**Canis lupus FLNA, Filamin A**

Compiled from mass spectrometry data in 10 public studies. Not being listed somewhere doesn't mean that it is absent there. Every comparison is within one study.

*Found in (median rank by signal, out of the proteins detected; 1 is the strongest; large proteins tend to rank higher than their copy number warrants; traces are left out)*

- mammary tumor — no. 14 of 2000 (1 study)
- MDCK cells (Canis lupus familiaris with Influenza A virus) — no. 30 of 1300 (1 study)
- SI-6 cells (Canis lupus familiaris with Influenza A virus) — no. 47 of 1300 (1 study)
- endothelial colony-forming cells — no. 200 of 7200 (1 study)
- mammary gland stroma — no. 67 of 160 (1 study)

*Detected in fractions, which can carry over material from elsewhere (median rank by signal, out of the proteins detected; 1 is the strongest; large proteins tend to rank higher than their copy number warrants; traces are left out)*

- adipose-derived mesenchymal stem cells, culture medium — no. 4 of 580 (2 studies, 3 to 5)
- MDCK cells, extracellular vesicles — no. 26 of 680 (2 studies, 17 to 34)
- dog uterine stromal cells, extracellular vesicles — no. 420 of 2200 (1 study)
- cecum, mucus — no. 550 of 2700 (1 study)
- duodenum, mucus — no. 640 of 3300 (1 study)
- distal colon, mucus — no. 790 of 3600 (1 study)
- proximal colon, mucus — no. 750 of 3200 (1 study)
- ileum, mucus — no. 750 of 3100 (1 study)
- jejunum, mucus — no. 860 of 3500 (1 study)

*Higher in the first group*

- laser-capture microdissected stroma of canine simple mammary carcinoma tissue; cancer-associated stroma vs matched normal stroma: 3.6x (n=14)